**ND-B15, Complex I-B15 in Drosophila melanogaster [Q6IDF5]**

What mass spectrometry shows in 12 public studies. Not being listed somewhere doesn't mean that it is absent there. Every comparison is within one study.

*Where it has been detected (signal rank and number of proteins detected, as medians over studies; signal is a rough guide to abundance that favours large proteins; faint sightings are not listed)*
- whole body; no. 240 of 4300 (2 studies, 170 to 300)
- flight muscle; no. 210 of 2200 (1 study)
- head; no. 440 of 5300 (3 studies, 260 to 1100)
- prepupa; no. 740 of 6900 (1 study)
- larva; no. 1100 of 5100 (2 studies)
- testis; no. 1400 of 5700 (1 study)
- midgut; no. 880 of 2400 (1 study)

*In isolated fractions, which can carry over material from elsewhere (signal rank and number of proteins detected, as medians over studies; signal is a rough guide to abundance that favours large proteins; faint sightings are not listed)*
- Kc167 cells, nucleus; no. 460 of 3600 (1 study)
- L2-4 cells, membranes; no. 600 of 3900 (1 study)
- L2-4 cells, final pellet; no. 590 of 3300 (1 study)

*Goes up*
- heterozygous dilp1 mutation vs mtDNA mutator alone [whole third instar Drosophila melanogaster larvae]: 1.5× (n=4)
- heterozygous tim14 mutation vs mtDNA mutator alone [whole third instar Drosophila melanogaster larvae]: 1.9× (n=4)

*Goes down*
- POLγ exonuclease-deficient mtDNA mutator vs tamas wild-type control [fat body of third instar Drosophila melanogaster larvae]: 1.7× (n=4)
- salm knockdown vs wild type [indirect flight muscles of adult Drosophila melanogaster]: 4.4× (n=2)
- POLγ exonuclease-deficient mtDNA mutator vs tamas wild-type control [whole third instar Drosophila melanogaster larvae]: 2.9× (n=4)
- Lsp2 knockdown vs control [Drosophila melanogaster prepupae]: 1.7× (n=6)

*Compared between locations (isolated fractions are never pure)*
- jump muscle vs flight muscle [Drosophila melanogaster]: 12× lower (n=2)